# Glu-His

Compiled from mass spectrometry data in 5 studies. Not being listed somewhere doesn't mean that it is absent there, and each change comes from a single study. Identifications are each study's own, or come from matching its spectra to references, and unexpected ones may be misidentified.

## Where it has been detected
  jejunum lumen (Homo sapiens); 1 study
  intestinal lumen (Homo sapiens); 1 study
  stool (Homo sapiens); 1 study
  A549 cells (Homo sapiens); 1 study
  A549 cells (Homo sapiens with Rickettsia parkeri); 1 study
  urine (Homo sapiens); 1 study
  cecal contents (Mus musculus); 1 study
  cecal contents (Mus musculus with Eggerthella lenta); 1 study
  large intestine contents (Mus musculus); 1 study
  large intestine contents (Mus musculus with Eggerthella lenta); 1 study
  small intestine contents (Mus musculus); 1 study
  small intestine contents (Mus musculus with Eggerthella lenta); 1 study